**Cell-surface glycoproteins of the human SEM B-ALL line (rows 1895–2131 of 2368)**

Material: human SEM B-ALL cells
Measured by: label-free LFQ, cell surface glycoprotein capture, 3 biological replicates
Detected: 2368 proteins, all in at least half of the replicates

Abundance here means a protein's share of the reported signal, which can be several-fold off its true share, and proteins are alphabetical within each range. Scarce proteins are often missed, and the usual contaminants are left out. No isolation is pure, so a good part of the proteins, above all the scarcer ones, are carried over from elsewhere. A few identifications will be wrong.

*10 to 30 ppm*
AAAS (Aladin) [Q9NRG9]: usual location: nucleus and nuclear pore complex; ABCB6 (ATP-binding cassette sub-family B member 6) [Q9NP58]: usual location: cell membrane and mitochondrion; ABCB7 (Iron-sulfur clusters transporter ABCB7, mitochondrial) [O75027]: usual location: mitochondrion; ABHD12 (Lysophosphatidylserine lipase ABHD12) [Q8N2K0]: usual location: endoplasmic reticulum; ACSS1 (Acetyl-coenzyme A synthetase 2-like, mitochondrial) [Q9NUB1]: usual location: mitochondrion; ADD1 (Alpha-adducin) [P35611]: usual location: cytoplasm and cytoskeleton; ADSL (Adenylosuccinate lyase) [P30566]; ANKRD27 (Ankyrin repeat domain-containing protein 27) [Q96NW4]: usual location: early endosome and late endosome; ANTXR1 (Anthrax toxin receptor 1) [Q9H6X2]: usual location: cell membrane and cell projection; AP2S1 (AP-2 complex subunit sigma) [P53680]: usual location: cell membrane and membrane; APEX1 (DNA repair nuclease/redox regulator APEX1) [P27695]: usual location: nucleus and nucleolus; APLP2 (Amyloid beta precursor like protein 2) [Q06481]: usual location: cell membrane and nucleus; ARG1 (Arginase-1) [P05089]: usual location: cytoplasm and cytoplasmic granule; ARHGAP17 (Rho GTPase-activating protein 17) [Q68EM7]: usual location: membrane and cytoplasm; ARID1B (AT-rich interactive domain-containing protein 1B) [Q8NFD5]: usual location: nucleus; ARRB2 (Beta-arrestin-2) [P32121]: usual location: cytoplasm and nucleus; ASAH1 (Acid ceramidase) [Q13510]: usual location: lysosome and secreted; ATRNL1 (Attractin-like protein 1) [Q5VV63]: usual location: membrane; ATXN2 (Ataxin-2) [Q99700]: usual location: cytoplasm; BLM (RecQ-like DNA helicase BLM) [P54132]: usual location: nucleus.
BLMH (Bleomycin hydrolase) [Q13867]: usual location: cytoplasm and cytoplasmic granule; BZW2 (eIF5-mimic protein 1) [Q9Y6E2]: usual location: cytoplasm; CHEK1 (Serine/threonine-protein kinase Chk1) [O14757]: usual location: nucleus and chromosome; COPS2 (COP9 signalosome complex subunit 2) [P61201]: usual location: cytoplasm and nucleus; CPSF3 (Cleavage and polyadenylation specificity factor subunit 3) [Q9UKF6]: usual location: nucleus; CRNKL1 (Crooked neck-like protein 1) [Q9BZJ0]: usual location: nucleus; CYRIB (CYFIP-related Rac1 interactor B) [Q9NUQ9]: usual location: membrane and mitochondrion; DCXR (L-xylulose reductase) [Q7Z4W1]: usual location: membrane; DIS3 (Exosome complex exonuclease RRP44) [Q9Y2L1]: usual location: cytoplasm and nucleus; DNAJC7 (DnaJ homolog subfamily C member 7) [Q99615]: usual location: cytoplasm and nucleus; DNTTIP2 (Deoxynucleotidyltransferase terminal-interacting protein 2) [Q5QJE6]: usual location: nucleus and nucleolus; DPP7 (Dipeptidyl peptidase 2) [Q9UHL4]: usual location: lysosome and cytoplasmic vesicle; DTNA/DTNB (Dystrobrevin alpha) [Q9Y4J8]: usual location: cytoplasm and synapse; EEF1E1 (Eukaryotic translation elongation factor 1 epsilon-1) [O43324]: usual location: cytoplasm and cytosol; EIF2AK2 (Interferon-induced, double-stranded RNA-activated protein kinase) [P19525]: usual location: cytoplasm and nucleus; EIF4H (Eukaryotic translation initiation factor 4H) [Q15056]: usual location: cytoplasm and perinuclear region; ERLEC1 (Endoplasmic reticulum lectin 1) [Q96DZ1]: usual location: endoplasmic reticulum; F2RL3 (Proteinase-activated receptor 4) [Q96RI0]: usual location: cell membrane; FANCD2 (Fanconi anemia group D2 protein) [Q9BXW9]: usual location: nucleus; FCGRT (IgG receptor FcRn large subunit p51) [P55899]: usual location: cell membrane and endosome membrane.
FGFRL1 (Fibroblast growth factor receptor-like 1) [Q8N441]: usual location: membrane; FKBP15 (FK506-binding protein 15) [Q5T1M5]: usual location: cytoplasm and cell projection; FMNL1 (Formin-like protein 1) [O95466]: usual location: cytoplasm and cell membrane; GAB2 (GRB2-associated-binding protein 2) [Q9UQC2]: usual location: cytoplasm and cell membrane; GBE1 (1,4-alpha-glucan-branching enzyme) [Q04446]; GLB1 (Beta-galactosidase) [P16278]: usual location: lysosome and cytoplasm; GPR107 (Protein GPR107) [Q5VW38]: usual location: cell membrane and Golgi; GTF3C5 (General transcription factor 3C polypeptide 5) [Q9Y5Q8]: usual location: nucleus; GTPBP6 (Putative GTP-binding protein 6) [O43824]; HASPIN (Serine/threonine-protein kinase haspin) [Q8TF76]: usual location: nucleus and chromosome; IDH3A (Isocitrate dehydrogenase [NAD] subunit alpha, mitochondrial) [P50213]: usual location: mitochondrion; IKBKB (Inhibitor of nuclear factor kappa-B kinase subunit beta) [O14920]: usual location: cytoplasm and nucleus; IPO9 (Importin-9) [Q96P70]: usual location: cytoplasm and nucleus; JAK3 (Tyrosine-protein kinase JAK3) [P52333]: usual location: endomembrane system and cytoplasm; KEAP1 (Kelch-like ECH-associated protein 1) [Q14145]: usual location: cytoplasm and nucleus; KIAA2013 (Uncharacterized protein KIAA2013) [Q8IYS2]: usual location: membrane; KPNA3 (Importin subunit alpha-4) [O00505]: usual location: cytoplasm and nucleus; LMF2 (Lipase maturation factor 2) [Q9BU23]: usual location: endoplasmic reticulum; LPAR6 (Lysophosphatidic acid receptor 6) [P43657]: usual location: cell membrane; LRRC15 (Leucine-rich repeat-containing protein 15) [Q8TF66]: usual location: cell membrane.
MAP2K1 (Dual specificity mitogen-activated protein kinase kinase 1) [Q02750]: usual location: cytoplasm and cytoskeleton; MBD3 (Methyl-CpG-binding domain protein 3) [O95983]: usual location: nucleus and chromosome; MCU (Calcium uniporter protein, mitochondrial) [Q8NE86]: usual location: mitochondrion; METTL15 (12S rRNA N(4)-cytidine methyltransferase METTL15) [A6NJ78]: usual location: mitochondrion; MRPL19 (Large ribosomal subunit protein bL19m) [P49406]: usual location: mitochondrion; MRPL23 (Large ribosomal subunit protein uL23m) [Q16540]: usual location: mitochondrion; MRPL38 (Large ribosomal subunit protein mL38) [Q96DV4]: usual location: mitochondrion; MRPL47 (Large ribosomal subunit protein uL29m) [Q9HD33]: usual location: mitochondrion; MRPL48 (Large ribosomal subunit protein mL48) [Q96GC5]: usual location: mitochondrion; MT-ND4 (NADH-ubiquinone oxidoreductase chain 4) [P03905]: usual location: mitochondrion; NBAS (NBAS subunit of NRZ tethering complex) [A2RRP1]: usual location: cytoplasm and endoplasmic reticulum; NCAM1 (Neural cell adhesion molecule 1) [P13591]: usual location: cell membrane and secreted; NME2/NME2P1 (Nucleoside diphosphate kinase B) [P22392]: usual location: cytoplasm and cell projection; NOMO1 (BOS complex subunit NOMO1) [Q15155]: usual location: endoplasmic reticulum; OGA (Protein O-GlcNAcase) [O60502]: usual location: nucleus and cytoplasm; OSGEP (tRNA N6-adenosine threonylcarbamoyltransferase) [Q9NPF4]: usual location: cytoplasm and nucleus; OTUB1 (Ubiquitin thioesterase OTUB1) [Q96FW1]: usual location: cytoplasm; OXA1L (Mitochondrial inner membrane protein OXA1L) [Q15070]: usual location: mitochondrion; PKP1 (Plakophilin-1) [Q13835]: usual location: cell junction and desmosome; POLR1E (DNA-directed RNA polymerase I subunit RPA49) [Q9GZS1]: usual location: nucleus and nucleolus.
PPAN (Suppressor of SWI4 1 homolog) [Q9NQ55]: usual location: nucleus and nucleolus; PPP2CA/PPP2CB (Serine/threonine-protein phosphatase 2A catalytic subunit alpha isoform) [P67775]: usual location: cytoplasm and nucleus; PRPF38B (Pre-mRNA-splicing factor 38B) [Q5VTL8]: usual location: nucleus; PSMA6 (Proteasome subunit alpha type-6) [P60900]: usual location: cytoplasm and nucleus; PSMA7 (Proteasome subunit alpha type-7) [O14818]: usual location: cytoplasm and nucleus; PTRH2 (Peptidyl-tRNA hydrolase 2, mitochondrial) [Q9Y3E5]: usual location: mitochondrion; RAB5B (Ras-related protein Rab-5B) [P61020]: usual location: cell membrane and early endosome membrane; RABL6 (Rab-like protein 6) [Q3YEC7]: usual location: cytoplasm and nucleus; RANGAP1 (Ran GTPase-activating protein 1) [P46060]: usual location: cytoplasm and nucleus; RASSF2 (Ras association domain-containing protein 2) [P50749]: usual location: nucleus and cytoplasm; RO60 (RNA-binding protein RO60) [P10155]: usual location: cytoplasm; RPS6KA3 (Ribosomal protein S6 kinase alpha-3) [P51812]: usual location: nucleus and cytoplasm; RRP8 (Ribosomal RNA-processing protein 8) [O43159]: usual location: nucleus and nucleolus; SLTM (SAFB-like transcription modulator) [Q9NWH9]: usual location: nucleus; SNX6 (Sorting nexin-6) [Q9UNH7]: usual location: early endosome and early endosome membrane; SORD (Sorbitol dehydrogenase) [Q00796]: usual location: mitochondrion and cell projection; SQOR (Sulfide:quinone oxidoreductase, mitochondrial) [Q9Y6N5]: usual location: mitochondrion; SREK1IP1 (Protein SREK1IP1) [Q8N9Q2]; SRSF10 (Serine/arginine-rich splicing factor 10) [O75494]: usual location: nucleus and cytoplasm; SYNE3 (Nesprin-3) [Q6ZMZ3]: usual location: nucleus and rough endoplasmic reticulum.
TAP1 (Antigen peptide transporter 1) [Q03518]: usual location: endoplasmic reticulum; TBL2 (Transducin beta-like protein 2) [Q9Y4P3]; TBXAS1 (Thromboxane-A synthase) [P24557]: usual location: endoplasmic reticulum; TFIP11 (Tuftelin-interacting protein 11) [Q9UBB9]: usual location: cytoplasm and nucleus; THAP11 (THAP domain-containing protein 11) [Q96EK4]: usual location: nucleus and cytoplasm; TM9SF1 (Transmembrane 9 superfamily member 1) [O15321]: usual location: lysosome and cytoplasmic vesicle; TMEM263 (Transmembrane protein 263) [Q8WUH6]: usual location: membrane; TOR4A (Torsin-4A) [Q9NXH8]: usual location: membrane; TRAM1 (Translocating chain-associated membrane protein 1) [Q15629]: usual location: endoplasmic reticulum; TSFM (Elongation factor Ts, mitochondrial) [P43897]: usual location: mitochondrion; TTI1 (TELO2-interacting protein 1 homolog) [O43156]: usual location: cytoplasm; UBA2 (SUMO-activating enzyme subunit 2) [Q9UBT2]: usual location: cytoplasm and nucleus; VAPB (Vesicle-associated membrane protein-associated protein B/C) [O95292]: usual location: endoplasmic reticulum; VPS51 (Vacuolar protein sorting-associated protein 51 homolog) [Q9UID3]: usual location: Golgi and recycling endosome; VWA8 (von Willebrand factor A domain-containing protein 8) [A3KMH1]: usual location: mitochondrion and peroxisome; WDR5 (WD repeat-containing protein 5) [P61964]: usual location: nucleus; YEATS4 (YEATS domain-containing protein 4) [O95619]: usual location: nucleus; YIPF2 (Protein YIPF2) [Q9BWQ6]: usual location: Golgi and late endosome membrane; YTHDF1 (YTH domain-containing family protein 1) [Q9BYJ9]: usual location: cytoplasm and p-body; YWHAH (14-3-3 protein eta) [Q04917].
ZBTB11 (Zinc finger and BTB domain-containing protein 11) [O95625]: usual location: nucleus and nucleolus; ZDHHC18 (Palmitoyltransferase ZDHHC18) [Q9NUE0]: usual location: Golgi; ZMPSTE24 (CAAX prenyl protease 1 homolog) [O75844]: usual location: endoplasmic reticulum and nucleus; ZNF598 (E3 ubiquitin-protein ligase ZNF598) [Q86UK7]: usual location: cytoplasm and cytosol; ZNF629 (Zinc finger protein 629) [Q9UEG4]: usual location: nucleus; ZYX (Zyxin) [Q15942]: usual location: cytoplasm and cytoskeleton.

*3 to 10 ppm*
ACSL1 (Long-chain-fatty-acid--CoA ligase 1) [P33121]: usual location: mitochondrion and peroxisome; ACSL5 (Long-chain-fatty-acid--CoA ligase 5) [Q9ULC5]: usual location: mitochondrion and endoplasmic reticulum; ADPGK (ADP-dependent glucokinase) [Q9BRR6]: usual location: secreted; ARF6 (ADP-ribosylation factor 6) [P62330]: usual location: cytoplasm and cytosol; ATP6V1A (V-type proton ATPase catalytic subunit A) [P38606]: usual location: cytoplasm and cytosol; BCR (Breakpoint cluster region protein) [P11274]: usual location: postsynaptic density and cell projection; BLK (Tyrosine-protein kinase Blk) [P51451]: usual location: cell membrane; BMP2K (BMP-2-inducible protein kinase) [Q9NSY1]: usual location: nucleus; CAPZA2 (F-actin-capping protein subunit alpha-2) [P47755]; CARM1 (Histone-arginine methyltransferase CARM1) [Q86X55]: usual location: nucleus and cytoplasm; CCNT1 (Cyclin-T1) [O60563]: usual location: nucleus; CDC45 (Cell division control protein 45 homolog) [O75419]: usual location: nucleus and chromosome; CDK11B/CDK11A (Cyclin-dependent kinase 11B) [P21127]: usual location: cytoplasm and nucleus; CHD1L (Chromodomain-helicase-DNA-binding protein 1-like) [Q86WJ1]: usual location: nucleus and chromosome; CHD7 (Chromodomain-helicase-DNA-binding protein 7) [Q9P2D1]: usual location: nucleus and nucleolus; CNDP2 (Cytosolic non-specific dipeptidase) [Q96KP4]: usual location: cytoplasm; CNN2 (Calponin-2) [Q99439]; CPVL (Probable serine carboxypeptidase CPVL) [Q9H3G5]; CRKL (Crk-like protein) [P46109].
CSK (Tyrosine-protein kinase CSK) [P41240]: usual location: cytoplasm and cell membrane; CSNK2B (Casein kinase II subunit beta) [P67870]: usual location: nucleus; DAAM1 (Disheveled-associated activator of morphogenesis 1) [Q9Y4D1]: usual location: cytoplasm and cytoskeleton; DDX56 (Probable ATP-dependent RNA helicase DDX56) [Q9NY93]: usual location: nucleus and nucleolus; DNAH3 (Dynein axonemal heavy chain 3) [Q8TD57]: usual location: cytoplasm and cytoskeleton; EIF2B3 (Translation initiation factor eIF2B subunit gamma) [Q9NR50]: usual location: cytoplasm and cytosol; EIF3H (Eukaryotic translation initiation factor 3 subunit H) [O15372]: usual location: cytoplasm; ERVH48-1 (Suppressyn) [M5A8F1]: usual location: secreted; ESAM (Endothelial cell-selective adhesion molecule) [Q96AP7]: usual location: cell junction and adherens junction; FAM171A1 (Protein FAM171A1) [Q5VUB5]: usual location: cell membrane; FUBP3 (Far upstream element-binding protein 3) [Q96I24]: usual location: nucleus; GRK2 (Beta-adrenergic receptor kinase 1) [P25098]: usual location: cytoplasm and cell membrane; HPRT1 (Hypoxanthine-guanine phosphoribosyltransferase) [P00492]: usual location: cytoplasm; ILVBL (2-hydroxyacyl-CoA lyase 2) [A1L0T0]: usual location: endoplasmic reticulum; INF2 (Inverted formin-2) [Q27J81]: usual location: cytoplasm and perinuclear region; IPO4 (Importin-4) [Q8TEX9]: usual location: cytoplasm and nucleus; KDM3B (Lysine-specific demethylase 3B) [Q7LBC6]: usual location: nucleus; LAMTOR1 (Ragulator complex protein LAMTOR1) [Q6IAA8]: usual location: lysosome and late endosome membrane; LRCH3 (DISP complex protein LRCH3) [Q96II8]: usual location: cytoplasm.
LYPLA1 (Acyl-protein thioesterase 1) [O75608]: usual location: cytoplasm and cell membrane; MAN1A2 (Mannosyl-oligosaccharide 1,2-alpha-mannosidase IB) [O60476]: usual location: Golgi; MAN2A2 (Alpha-mannosidase 2x) [P49641]: usual location: Golgi; MAPK1 (Mitogen-activated protein kinase 1) [P28482]: usual location: cytoplasm and cytoskeleton; MEPCE (7SK snRNA methylphosphate capping enzyme) [Q7L2J0]: usual location: nucleus; METTL13 (eEF1A lysine and N-terminal methyltransferase) [Q8N6R0]: usual location: cytoplasm and nucleus; MKRN2 (E3 ubiquitin-protein ligase makorin-2) [Q9H000]: usual location: cytoplasm and nucleus; MOV10 (Helicase MOV-10) [Q9HCE1]: usual location: cytoplasm and p-body; MRPL27 (Large ribosomal subunit protein bL27m) [Q9P0M9]: usual location: mitochondrion; MRPL28 (Large ribosomal subunit protein bL28m) [Q13084]: usual location: mitochondrion; MRPL39 (Large ribosomal subunit protein mL39) [Q9NYK5]: usual location: mitochondrion; MRPS30 (Large ribosomal subunit protein mL65) [Q9NP92]: usual location: mitochondrion; MTX2 (Metaxin-2) [O75431]: usual location: mitochondrion; NCAPD3 (Condensin-2 complex subunit D3) [P42695]: usual location: nucleus; NDUFA4 (Cytochrome c oxidase subunit NDUFA4) [O00483]: usual location: mitochondrion; NDUFAB1 (Acyl carrier protein, mitochondrial) [O14561]: usual location: mitochondrion; NELFB (Negative elongation factor B) [Q8WX92]: usual location: nucleus; NF1 (Neurofibromin) [P21359]: usual location: nucleus and nucleolus; NHERF1 (Na(+)/H(+) exchange regulatory cofactor NHE-RF1) [O14745]: usual location: cytoplasm and apical cell membrane.
NIFK (MKI67 FHA domain-interacting nucleolar phosphoprotein) [Q9BYG3]: usual location: nucleus and nucleolus; NOL6 (Nucleolar protein 6) [Q9H6R4]: usual location: nucleus and nucleolus; NSUN5 (28S rRNA (cytosine-C(5))-methyltransferase) [Q96P11]: usual location: nucleus and nucleolus; NUP88 (Nuclear pore complex protein Nup88) [Q99567]: usual location: nucleus and nuclear pore complex; ORC3 (Origin recognition complex subunit 3) [Q9UBD5]: usual location: nucleus and chromosome; OSBP (Oxysterol-binding protein 1) [P22059]: usual location: cytoplasm and cytosol; P3H1 (Prolyl 3-hydroxylase 1) [Q32P28]: usual location: endoplasmic reticulum and secreted; PALS2 (Protein PALS2) [Q9NZW5]: usual location: membrane; PATL1 (Protein PAT1 homolog 1) [Q86TB9]: usual location: cytoplasm and p-body; PDCD6 (Programmed cell death protein 6) [O75340]: usual location: endoplasmic reticulum and cytoplasmic vesicle; PDE7A (High affinity 3',5'-cyclic-AMP phosphodiesterase 7A) [Q13946]: usual location: cytoplasm and cytosol; PDK3 ([Pyruvate dehydrogenase (acetyl-transferring)] kinase isozyme 3, mitochondrial) [Q15120]: usual location: mitochondrion; PDLIM7 (PDZ and LIM domain protein 7) [Q9NR12]: usual location: cytoplasm and cytoskeleton; PGAM1/PGAM2 (Phosphoglycerate mutase 1) [P18669]; PHF3 (PHD finger protein 3) [Q92576]; POLDIP2 (Polymerase delta-interacting protein 2) [Q9Y2S7]: usual location: mitochondrion and nucleus; POLDIP3 (Polymerase delta-interacting protein 3) [Q9BY77]: usual location: nucleus and cytoplasm; POLR2E (DNA-directed RNA polymerases I, II, and III subunit RPABC1) [P19388]: usual location: nucleus and nucleolus; PPP1CC (Serine/threonine-protein phosphatase PP1-gamma catalytic subunit) [P36873]: usual location: cytoplasm and nucleus.
PPP1R12A (Protein phosphatase 1 regulatory subunit 12A) [O14974]: usual location: cytoplasm and cytoskeleton; PPP1R18 (Phostensin) [Q6NYC8]: usual location: cytoplasm and cytoskeleton; PRDX2 (Peroxiredoxin-2) [P32119]: usual location: cytoplasm; PRKAG1 (5'-AMP-activated protein kinase subunit gamma-1) [P54619]; PRKRA (Interferon-inducible double-stranded RNA-dependent protein kinase activator A) [O75569]: usual location: cytoplasm and perinuclear region; PSD4 (PH and SEC7 domain-containing protein 4) [Q8NDX1]: usual location: cell membrane and cell projection; PSMB1 (Proteasome subunit beta type-1) [P20618]: usual location: cytoplasm and nucleus; PTCD2 (Pentatricopeptide repeat-containing protein 2, mitochondrial) [Q8WV60]: usual location: mitochondrion; PTPN2 (Tyrosine-protein phosphatase non-receptor type 2) [P17706]: usual location: endoplasmic reticulum and nucleus; RAP2B (Ras-related protein Rap-2b) [P61225]: usual location: recycling endosome membrane; RBFOX3/RBFOX2/RBFOX1 (RNA binding protein fox-1 homolog 3) [A6NFN3]: usual location: nucleus and cytoplasm; RIPOR2 (Rho family-interacting cell polarization regulator 2) [Q9Y4F9]: usual location: cytoplasm and cytoskeleton; RRBP1 (Ribosome-binding protein 1) [Q9P2E9]: usual location: endoplasmic reticulum; RRM2 (Ribonucleoside-diphosphate reductase subunit M2) [P31350]: usual location: cytoplasm and nucleus; RUFY1 (RUN and FYVE domain-containing protein 1) [Q96T51]: usual location: early endosome membrane; SARS1 (Serine--tRNA ligase, cytoplasmic) [P49591]: usual location: cytoplasm and nucleus; SART1 (U4/U6.U5 tri-snRNP-associated protein 1) [O43290]: usual location: nucleus; SASH3 (SAM and SH3 domain-containing protein 3) [O75995]; SLC25A32 (Solute carrier family 25 member 32) [Q9H2D1]: usual location: mitochondrion.
SLFN5 (Schlafen family member 5) [Q08AF3]; SMC5 (Structural maintenance of chromosomes protein 5) [Q8IY18]: usual location: nucleus and chromosome; SNRPC (U1 small nuclear ribonucleoprotein C) [P09234]: usual location: nucleus; STK38 (Serine/threonine-protein kinase 38) [Q15208]: usual location: nucleus and cytoplasm; TAMM41 (Phosphatidate cytidylyltransferase, mitochondrial) [Q96BW9]: usual location: mitochondrion; TBC1D10B (TBC1 domain family member 10B) [Q4KMP7]: usual location: cytoplasm and cell membrane; TCAF2 (TRPM8 channel-associated factor 2) [A6NFQ2]: usual location: cell membrane; TIMM21 (Mitochondrial import inner membrane translocase subunit Tim21) [Q9BVV7]: usual location: mitochondrion; TMEM201 (Transmembrane protein 201) [Q5SNT2]: usual location: nucleus and cytoplasm; TOR1A (Torsin-1A) [O14656]: usual location: endoplasmic reticulum and nucleus; TPP1 (Tripeptidyl-peptidase 1) [O14773]: usual location: lysosome and melanosome; TPP2 (Tripeptidyl-peptidase 2) [P29144]: usual location: cytoplasm and nucleus; TXNDC12 (Thioredoxin domain-containing protein 12) [O95881]: usual location: endoplasmic reticulum; UBE2M (NEDD8-conjugating enzyme Ubc12) [P61081]; UQCRQ (Cytochrome b-c1 complex subunit 8) [O14949]: usual location: mitochondrion; WNK1 (Serine/threonine-protein kinase WNK1) [Q9H4A3]: usual location: cytoplasm and nucleus.